Title: PLIN1 (Perilipin-1) in Homo sapiens [O60240]

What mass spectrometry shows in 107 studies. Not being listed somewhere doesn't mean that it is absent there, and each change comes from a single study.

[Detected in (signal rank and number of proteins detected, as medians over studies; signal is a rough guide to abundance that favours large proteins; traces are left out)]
  subcutaneous adipose tissue: no. 24 of 3100 (4 studies, 9 to 37)
  visceral adipose tissue: no. 22 of 2300 (3 studies, 12 to 89)
  adipocytes: no. 33 of 3700 (2 studies, 22 to 44)
  synovial membrane: no. 64 of 7000 (1 study)
  mammary gland: no. 36 of 950 (1 study)
  thoracic aorta: no. 100 of 6800 (1 study)
  brown adipocytes: no. 80 of 3100 (1 study)
  lymph node perfusate: no. 85 of 1500 (1 study)
  breast: no. 140 of 2300 (6 studies, 31 to 550)
  peritoneum: no. 59 of 320 (1 study)
  skull bone marrow: no. 300 of 4300 (1 study)
  peripheral nerve: no. 100 of 450 (1 study)
  coronary artery: no. 150 of 880 (1 study)
  melanoma: no. 440 of 6100 (2 studies, 370 to 510)
  muscle-tendon tissue: no. 320 of 3000 (1 study)
  left atrium: no. 500 of 5300 (1 study)
  SGBS preadipocytes: no. 350 of 2600 (1 study)
  skin: no. 410 of 3400 (7 studies, 120 to 1700)
  dermis: no. 200 of 810 (1 study)
  breast tumor: no. 440 of 2900 (5 studies, 140 to 2300)
  sonicate fluid: no. 350 of 1900 (2 studies, 240 to 460)
  dermal interstitial fluid: no. 310 of 1300 (1 study)
  sural nerve: no. 300 of 920 (1 study)
  melanoma tumor: no. 540 of 2700 (1 study)
  right atrium: no. 780 of 5200 (2 studies, 650 to 920)
  intervertebral disc: no. 440 of 1400 (1 study)
  cultured adipocytes: no. 950 of 6000 (1 study)
  skull: no. 800 of 4200 (2 studies, 470 to 1100)
  colon submucosa/wall: no. 770 of 3000 (1 study)
  pelvis bone marrow: no. 1200 of 5500 (1 study)
  surgical drain fluid: no. 790 of 1700 (1 study)
  drain fluid: no. 770 of 1500 (1 study)
  femoral artery: no. 1300 of 3600 (1 study)
  ovarian tumor: no. 2000 of 8100 (2 studies, 560 to 3500)
  outer annulus fibrosus: no. 880 of 1500 (1 study)
  right atrial appendage: no. 1500 of 3900 (1 study)
  myocardium: no. 1300 of 2800 (1 study)
  right ventricle myocardium: no. 1300 of 2600 (1 study)
  pancreas: no. 1700 of 4500 (3 studies, 740 to 2200)
  heart left ventricle: no. 2200 of 6800 (2 studies, 1800 to 2500)
  vertebra: no. 2000 of 5700 (1 study)
  skeletal muscle: no. 1500 of 3200 (5 studies, 860 to 2200)
  infrarenal aorta: no. 1300 of 2300 (1 study)
  pelvis: no. 2100 of 5400 (1 study)
  soleus muscle: no. 1700 of 3600 (1 study)
  vertebra bone marrow: no. 2200 of 5400 (1 study)
  mitral valve: no. 1600 of 3000 (1 study)
  adrenal gland: no. 2400 of 6300 (3 studies, 770 to 4300)
  hepatocytes: no. 1900 of 3800 (6 studies, 1200 to 2600)
  liver: no. 2300 of 5300 (7 studies, 980 to 3500)
  teratoma: no. 2000 of 3400 (1 study)
  pericytes (Homo sapiens with Severe acute respiratory syndrome coronavirus 2): no. 2800 of 6500 (1 study)
  kidney: no. 1700 of 2500 (1 study)
  pericytes (Homo sapiens with Human immunodeficiency virus 1 with Severe acute respiratory syndrome coronavirus 2): no. 3000 of 6500 (1 study)
  pericytes: no. 3500 of 6500 (1 study)
  colon mucosa: no. 3100 of 4900 (1 study)
  Burkitt lymphoma tumor: no. 3100 of 4900 (1 study)
  T-REx-293 cells: no. 4400 of 8900 (1 study)
  metastatic pancreatic ductal adenocarcinoma tumor: no. 4200 of 7000 (1 study)
  Merkel cell carcinoma xenograft tumor (Homo sapiens with Mus musculus): no. 6000 of 11000 (1 study)
  colorectal tumor: no. 6600 of 10000 (1 study)

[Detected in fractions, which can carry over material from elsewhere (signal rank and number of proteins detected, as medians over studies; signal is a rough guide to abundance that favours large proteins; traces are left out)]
  adipocytes, extracellular vesicles: no. 18 of 920 (1 study)
  adipocytes, mitochondria: no. 49 of 2000 (1 study)
  breast adipose tissue, extracellular vesicles: no. 65 of 2300 (1 study)
  omentum, extracellular matrix: no. 53 of 730 (1 study)
  neuroblastoma xenograft, plasma membrane: no. 1300 of 4300 (1 study)

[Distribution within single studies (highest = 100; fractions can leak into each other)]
  skull 100, vertebra 43, pelvis 36
  adipocytes 100, white adipose tissue 70, stromal vascular fraction 2

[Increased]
  human bone marrow-derived mesenchymal stromal cells expanded in culture | adipogenic differentiation (14 days) vs undifferentiated | quantified only in Adipocytes (n=5)
  human CHLA-10 Ewing sarcoma cells with doxycycline-inducible EWSR1-FLI1 shRNA | doxycycline-induced EWSR1-FLI1 knockdown vs untreated | 2.3x (n=3)
  adipocytes differentiated in culture from stromal vascular fraction cells of human subcutaneous adipose tissue | rosiglitazone vs solvent control | 58x (n=7)

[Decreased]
  adrenal gland tissue from children | adrenocortical tumour vs normal adrenal tissue | 1.9x (n=32)
  surgically resected breast tissue from patients with triple-negative breast cancer | triple-negative breast tumor vs matched adjacent non-tumor tissue | 30x (n=9)
  differentiated brown adipocytes cultured from human supraclavicular adipose tissue | siRNA vs scrambled control siRNA | 1.7x (n=4)
  liver tissue from patients with hepatocellular carcinoma | hepatocellular carcinoma tumor vs adjacent non-tumor tissue | 3.3x (n=124)
  formalin-fixed paraffin-embedded liver tissue from patients with hepatocellular carcinoma | lymphocyte-rich hepatocellular carcinoma vs adjacent normal tissue | quantified only in adjacent normal (n=13)
  liver tissue of adults | autoimmune hepatitis vs metabolic dysfunction-associated steatotic liver disease | 3x (n=15)
  FFPE salivary gland tissue from patients | salivary duct carcinoma vs non-tumoral tissue | 8.3x (n=3)

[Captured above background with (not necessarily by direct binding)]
  neutravidin pull-downs of biotinylated proteins from human adipocytes differentiated in culture from adipose-derived progenitor cells | PLIN1-APEX2 labeling vs negative control without H2O2, both with forskolin | 1800x (n=3)

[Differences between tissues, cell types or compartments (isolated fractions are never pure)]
  Homo sapiens extracellular vesicles | adipocyte-fraction EVs vs stromal vascular fraction EVs | 680x higher (n=11)
  Homo sapiens | primary adipocytes vs stromal vascular fraction | 46x higher (n=7)
  Homo sapiens | skull vs pelvis | 2.2x higher (n=15)
  Homo sapiens | skull vs vertebra | 2x higher (n=15)
  Homo sapiens | subacromial bursa vs supraspinatus tendon | 4.5x higher (n=7)
  Homo sapiens | whole adipose tissue vs stromal vascular fraction | 35x higher (n=7)

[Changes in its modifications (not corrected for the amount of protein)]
  K377 ubiquitylation (GlyGly on lysine) (O60240): left atrial appendage tissue of patients undergoing cardiac valve surgery | atrial fibrillation vs sinus rhythm | 1.5x lower (n=3)
  S126 phosphorylation (O60240): differentiated human SGBS adipocytes at day 12 | 2 µM rosiglitazone vs solvent control | 5.1x higher (n=4)
  S130 phosphorylation (O60240): differentiated human SGBS adipocytes at day 12 | 2 µM rosiglitazone vs solvent control | 6.3x higher (n=4)
  S174 phosphorylation (O60240): differentiated human SGBS adipocytes at day 12 | 2 µM rosiglitazone vs solvent control | 11x higher (n=4)
  S174 phosphorylation (O60240): differentiated human SGBS adipocytes at day 12 vs human SGBS preadipocytes | differentiated adipocytes (solvent) vs preadipocytes | quantified only in solvent (n=4)
  S382 phosphorylation (O60240): differentiated human SGBS adipocytes at day 12 | 2 µM rosiglitazone vs solvent control | 350x higher (n=4)
  S408 phosphorylation (O60240): differentiated human SGBS adipocytes at day 12 | 2 µM rosiglitazone vs solvent control | 55x higher (n=4)
  S408 phosphorylation (O60240): differentiated human SGBS adipocytes at day 12 vs human SGBS preadipocytes | differentiated adipocytes (solvent) vs preadipocytes | 200x higher (n=4)
  S436 phosphorylation (O60240): differentiated human SGBS adipocytes at day 12 | 2 µM rosiglitazone vs solvent control | 8x higher (n=4)
  S436 phosphorylation (O60240): differentiated human SGBS adipocytes at day 12 vs human SGBS preadipocytes | differentiated adipocytes (solvent) vs preadipocytes | 640x higher (n=4)
  S440 phosphorylation (O60240): differentiated human SGBS adipocytes at day 12 | 2 µM rosiglitazone vs solvent control | quantified only in rosiglitazone (n=4)
  S458 phosphorylation (O60240): differentiated human SGBS adipocytes at day 12 | 2 µM rosiglitazone vs solvent control | 8.3x higher (n=4)
  S461 phosphorylation (O60240): differentiated human SGBS adipocytes at day 12 | 2 µM rosiglitazone vs solvent control | 26x higher (n=4)
  S497 phosphorylation (O60240): differentiated human SGBS adipocytes at day 12 | 2 µM rosiglitazone vs solvent control | 35x higher (n=4)
  S499 phosphorylation (O60240): differentiated human SGBS adipocytes at day 12 | 2 µM rosiglitazone vs solvent control | 29x higher (n=4)
  S499 phosphorylation (O60240): differentiated human SGBS adipocytes at day 12 vs human SGBS preadipocytes | differentiated adipocytes (solvent) vs preadipocytes | quantified only in solvent (n=4)
  S504 phosphorylation (O60240): differentiated human SGBS adipocytes at day 12 | 2 µM rosiglitazone vs solvent control | 29x higher (n=4)
  S504 phosphorylation (O60240): differentiated human SGBS adipocytes at day 12 vs human SGBS preadipocytes | differentiated adipocytes (solvent) vs preadipocytes | quantified only in solvent (n=4)
  S81 phosphorylation (O60240): differentiated human SGBS adipocytes at day 12 | 2 µM rosiglitazone vs solvent control | 9.4x higher (n=4)
  S81 phosphorylation (O60240): differentiated human SGBS adipocytes at day 12 vs human SGBS preadipocytes | differentiated adipocytes (solvent) vs preadipocytes | quantified only in solvent (n=4)
  T299 phosphorylation (O60240): differentiated human SGBS adipocytes at day 12 | 2 µM rosiglitazone vs solvent control | 84x higher (n=4)
  T301 and/or T306 phosphorylation (O60240): differentiated human SGBS adipocytes at day 12 | 2 µM rosiglitazone vs solvent control | 99x higher (n=4)
  T82 phosphorylation (O60240): differentiated human SGBS adipocytes at day 12 | 2 µM rosiglitazone vs solvent control | 16x higher (n=4)
  T82 phosphorylation (O60240): differentiated human SGBS adipocytes at day 12 vs human SGBS preadipocytes | differentiated adipocytes (solvent) vs preadipocytes | quantified only in solvent (n=4)